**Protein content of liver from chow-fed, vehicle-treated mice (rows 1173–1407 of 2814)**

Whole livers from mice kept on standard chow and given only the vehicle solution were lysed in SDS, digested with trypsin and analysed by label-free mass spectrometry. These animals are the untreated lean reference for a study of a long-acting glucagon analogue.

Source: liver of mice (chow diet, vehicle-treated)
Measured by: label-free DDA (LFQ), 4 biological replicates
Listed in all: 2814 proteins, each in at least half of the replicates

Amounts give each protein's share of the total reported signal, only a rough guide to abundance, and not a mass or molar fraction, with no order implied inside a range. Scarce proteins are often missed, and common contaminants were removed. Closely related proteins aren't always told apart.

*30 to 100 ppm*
gene name	protein
A1cf	APOBEC1 complementation factor
Abca6	ATP-binding cassette sub-family A member 6
Abcf1	ATP-binding cassette sub-family F member 1
Acaca	Acetyl-CoA carboxylase 1
Acadsb	Short/branched chain specific acyl-CoA dehydrogenase, mitochondrial
Acp5	Tartrate-resistant acid phosphatase type 5
Acsf3	Malonate--CoA ligase ACSF3, mitochondrial
Actn1	Alpha-actinin-1
Adsl	Adenylosuccinate lyase
Afg3l2	Mitochondrial inner membrane m-AAA protease component AFG3L2
Agk	Acylglycerol kinase, mitochondrial
Agpat3	1-acyl-sn-glycerol-3-phosphate acyltransferase gamma
Aimp2	Aminoacyl tRNA synthase complex-interacting multifunctional protein 2
Akr1b1	Aldo-keto reductase family 1 member B1
Akr1e2	1,5-anhydro-D-fructose reductase
Alyref	THO complex subunit 4
Anpep	Aminopeptidase N
Anxa2	Annexin A2
Anxa4	Annexin A4
Ap1b1	AP-1 complex subunit beta-1
Ap1g1	AP-1 complex subunit gamma-1
Ap2s1	AP-2 complex subunit sigma
Apex1	DNA repair nuclease/redox regulator APEX1
Apmap	Adipocyte plasma membrane-associated protein
Apoc1	Apolipoprotein C-I
Apoo	MICOS complex subunit Mic26
Arf5	ADP-ribosylation factor 5
Arfgap2	ADP-ribosylation factor GTPase-activating protein 2
Arhgdib	Rho GDP-dissociation inhibitor 2
Arpc1b	Actin-related protein 2/3 complex subunit 1B
As3mt	Arsenite methyltransferase
Asah1	Acid ceramidase
Atl2	Atlastin-2
Atp6v1a	V-type proton ATPase catalytic subunit A
Atp6v1b2	V-type proton ATPase subunit B, brain isoform
Auh	Methylglutaconyl-CoA hydratase, mitochondrial
Btf3l4	Transcription factor BTF3 homolog 4
C8g	Complement component C8 gamma chain
Ca1	Carbonic anhydrase 1
Ca5a	Carbonic anhydrase 5A, mitochondrial
Ccdc47	PAT complex subunit CCDC47
Ccs	Copper chaperone for superoxide dismutase
Cdk5rap3	CDK5 regulatory subunit-associated protein 3
Cfh	Complement factor H
Clta	Clathrin light chain A
Cluh	Clustered mitochondria protein homolog
Col18a1	Collagen alpha-1(XVIII) chain
Col6a1	Collagen alpha-1(VI) chain
Coro1c	Coronin-1C
Cotl1	Coactosin-like protein
Cp	Ceruloplasmin
Cpne3	Copine-3
Crat	Carnitine O-acetyltransferase
Csnk2a1	Casein kinase II subunit alpha
Ctnna1	Catenin alpha-1
Ctnna2	Catenin alpha-2
Ctnnb1	Catenin beta-1
Cttn	Src substrate cortactin
Cyp3a11	Cytochrome P450 3A11
Cyp4f14	Leukotriene-B4 omega-hydroxylase 3
Cyp4v2	Cytochrome P450 4V2
Cyp51a1	Lanosterol 14-alpha demethylase
Ddx5	Probable ATP-dependent RNA helicase DDX5
Dera	Deoxyribose-phosphate aldolase
Dglucy	D-glutamate cyclase, mitochondrial
Dhcr24	Delta(24)-sterol reductase
Dhrs7	Dehydrogenase/reductase SDR family member 7
Dnaja2	DnaJ homolog subfamily A member 2
Dnaja3	DnaJ homolog subfamily A member 3, mitochondrial
Dnajb11	DnaJ homolog subfamily B member 11
Dnajc11	DnaJ homolog subfamily C member 11
Efhd2	EF-hand domain-containing protein D2
Ehd1	EH domain-containing protein 1
Eif3e	Eukaryotic translation initiation factor 3 subunit E
Eif3f	Eukaryotic translation initiation factor 3 subunit F
Eif3h	Eukaryotic translation initiation factor 3 subunit H
Eif3j1/Eif3j2	Eukaryotic translation initiation factor 3 subunit J-A
Eif4e	Eukaryotic translation initiation factor 4E
Eif4h	Eukaryotic translation initiation factor 4H
Eif5b	Eukaryotic translation initiation factor 5B
Elavl1	ELAV-like protein 1
Eloc	Elongin-C
Emc7	Endoplasmic reticulum membrane protein complex subunit 7
Enpep	Glutamyl aminopeptidase
Epb41	Protein 4.1
Epn1	Epsin-1
Eps8l2	Epidermal growth factor receptor kinase substrate 8-like protein 2
Erh	Enhancer of rudimentary homolog
Erp29	Endoplasmic reticulum resident protein 29
Fabp4	Fatty acid-binding protein, adipocyte
Fahd2a	Oxaloacetate tautomerase Fahd2a, mitochondrial
Fam136a	Protein FAM136A
Farsa	Phenylalanine--tRNA ligase alpha subunit
Fggy	FGGY carbohydrate kinase domain-containing protein
Fis1	Mitochondrial fission 1 protein
Flii	Protein flightless-1 homolog
Fus	RNA-binding protein FUS
G3bp1	Ras GTPase-activating protein-binding protein 1
Gars1	Glycine--tRNA ligase
Gck	Hexokinase-4
Gcn1	Stalled ribosome sensor GCN1
Gfer	FAD-linked sulfhydryl oxidase ALR
Gfus	GDP-L-fucose synthase
Glrx3	Glutaredoxin-3
Gnai2	Guanine nucleotide-binding protein G(i) subunit alpha-2
Gorasp2	Golgi reassembly-stacking protein 2
Gphn	Gephyrin
Gsn	Gelsolin
H1-5	Histone H1.5
Hsph1	Heat shock protein 105 kDa
Iars1	Isoleucine--tRNA ligase, cytoplasmic
Idi1	Isopentenyl-diphosphate Delta-isomerase 1
Ighg1	Ig gamma-1 chain C region secreted form
Igkc	Immunoglobulin kappa constant
Ilk	Scaffold protein ILK
Isg15	Ubiquitin-like protein ISG15
Kars1	Lysine--tRNA ligase
Khsrp	Far upstream element-binding protein 2
Lamp1	Lysosome-associated membrane glycoprotein 1
Lgmn	Legumain
Lhpp	Phospholysine phosphohistidine inorganic pyrophosphate phosphatase
Lifr	Leukemia inhibitory factor receptor
Lonp2	Lon protease homolog 2, peroxisomal
Lrpap1	Alpha-2-macroglobulin receptor-associated protein
Macrod1	ADP-ribose glycohydrolase MACROD1
Matr3	Matrin-3
Mbl2	Mannose-binding protein C
Mia2	Melanoma inhibitory activity protein 2
Mrpl12	Large ribosomal subunit protein bL12m
Mrpl23	Large ribosomal subunit protein uL23m
Mrps30	Large ribosomal subunit protein mL65
Mtap	S-methyl-5'-thioadenosine phosphorylase
Mtnd5	NADH-ubiquinone oxidoreductase chain 5
Myo18a	Unconventional myosin-XVIIIa
Naga	Alpha-N-acetylgalactosaminidase
Nap1l1	Nucleosome assembly protein 1-like 1
Ndufb7	NADH dehydrogenase [ubiquinone] 1 beta subcomplex subunit 7
Nfs1	Cysteine desulfurase
Nfu1	NFU1 iron-sulfur cluster scaffold homolog, mitochondrial
Npepl1	Probable aminopeptidase NPEPL1
Nudt12	NAD-capped RNA hydrolase NUDT12
Nudt19	Acyl-coenzyme A diphosphatase NUDT19
Osbpl1a	Oxysterol-binding protein-related protein 1
Oxsm	3-oxoacyl-[acyl-carrier-protein] synthase, mitochondrial
Pacsin3	Protein kinase C and casein kinase II substrate protein 3
Pam16	Mitochondrial import inner membrane translocase subunit TIM16
Pcyt1a	Choline-phosphate cytidylyltransferase A
Pcyt2	Ethanolamine-phosphate cytidylyltransferase
Pdcd4	Programmed cell death protein 4
Pdcd6ip	Programmed cell death 6-interacting protein
Pfkfb1	6-phosphofructo-2-kinase/fructose-2,6-bisphosphatase 1
Pitpnb	Phosphatidylinositol transfer protein beta isoform
Plin2	Perilipin-2
Plin3	Perilipin-3
Pmm2	Phosphomannomutase 2
Ppcs	Phosphopantothenate--cysteine ligase
Ppid	Peptidyl-prolyl cis-trans isomerase D
Ppif	Peptidyl-prolyl cis-trans isomerase F, mitochondrial
Ppp1r7	Protein phosphatase 1 regulatory subunit 7
Ppt1	Palmitoyl-protein thioesterase 1
Prkar2a	cAMP-dependent protein kinase type II-alpha regulatory subunit
Prps1	Ribose-phosphate pyrophosphokinase 1
Prpsap1	Phosphoribosyl pyrophosphate synthase-associated protein 1
Psmd1	26S proteasome non-ATPase regulatory subunit 1
Psmd14	26S proteasome non-ATPase regulatory subunit 14
Psmd4	26S proteasome non-ATPase regulatory subunit 4
Psmd6	26S proteasome non-ATPase regulatory subunit 6
Ptpa	Serine/threonine-protein phosphatase 2A activator
Pxmp2	Peroxisomal membrane protein 2
Qars1	Glutamine--tRNA ligase
Rab18	Ras-related protein Rab-18
Rab8a	Ras-related protein Rab-8A
Rad23b	UV excision repair protein RAD23 homolog B
Rars1	Arginine--tRNA ligase, cytoplasmic
Rbbp9	Serine hydrolase RBBP9
Rbmxl1	RNA binding motif protein, X-linked-like-1
Rbp4	Retinol-binding protein 4
Rdh11	Retinol dehydrogenase 11
Rer1	Protein RER1
Rps27	Small ribosomal subunit protein eS27
Sacm1l	Phosphatidylinositol-3-phosphatase SAC1
Samhd1	Deoxynucleoside triphosphate triphosphohydrolase SAMHD1
Scarb1	Scavenger receptor class B member 1
Scd1	Acyl-CoA desaturase 1
Scfd1	Sec1 family domain-containing protein 1
Scrn3	Secernin-3
Sdf2l1	Stromal cell-derived factor 2-like protein 1
Sec11a	Signal peptidase complex catalytic subunit SEC11A
Selenof	Selenoprotein F
Sephs1	Selenide, water dikinase 1
Septin7	Septin-7
Serpina3n	Serine protease inhibitor A3N
Serpinf2	Alpha-2-antiplasmin
Sfxn5	Sideroflexin-5
Sgpl1	Sphingosine-1-phosphate lyase 1
Sigmar1	Sigma non-opioid intracellular receptor 1
Skp1	S-phase kinase-associated protein 1
Slc25a12	Electrogenic aspartate/glutamate antiporter SLC25A12, mitochondrial
Snu13	NHP2-like protein 1
Spcs2	Signal peptidase complex subunit 2
Spcs3	Signal peptidase complex subunit 3
Spef2	Sperm flagellar protein 2
Srp14	Signal recognition particle 14 kDa protein
Srp54	Signal recognition particle subunit SRP54
Sugct	Succinyl-CoA:glutarate CoA-transferase
Sult1b1	Sulfotransferase 1B1
Taco1	Translational activator of cytochrome c oxidase 1
Tbca	Tubulin-specific chaperone A
Tfam	Transcription factor A, mitochondrial
Timm17b	Mitochondrial import inner membrane translocase subunit Tim17-B
Tm7sf2	Delta(14)-sterol reductase TM7SF2
Tmed2	Transmembrane emp24 domain-containing protein 2
Tmed4	Transmembrane emp24 domain-containing protein 4
Tmem30a	Cell cycle control protein 50A
Tmem33	Transmembrane protein 33
Tomm22	Mitochondrial import receptor subunit TOM22 homolog
Tomm70	Mitochondrial import receptor subunit TOM70
Tpm4	Tropomyosin alpha-4 chain
Tpp2	Tripeptidyl-peptidase 2
Tuba1b	Tubulin alpha-1B chain
Twf1	Twinfilin-1
Txnrd2	Thioredoxin reductase 2, mitochondrial
U2af1	Splicing factor U2AF 35 kDa subunit
U2af2	Splicing factor U2AF 65 kDa subunit
U2surp	U2 snRNP-associated SURP motif-containing protein
Ubqln1	Ubiquilin-1
Ufl1	E3 UFM1-protein ligase 1
Upf1	Regulator of nonsense transcripts 1
Vps29	Vacuolar protein sorting-associated protein 29
Vwa5a	von Willebrand factor A domain-containing protein 5A
Wars1	Tryptophan--tRNA ligase, cytoplasmic
Xirp2	Xin actin-binding repeat-containing protein 2
Ykt6	Synaptobrevin homolog YKT6
Ywhah	14-3-3 protein eta
Znf518a	Zinc finger protein 518A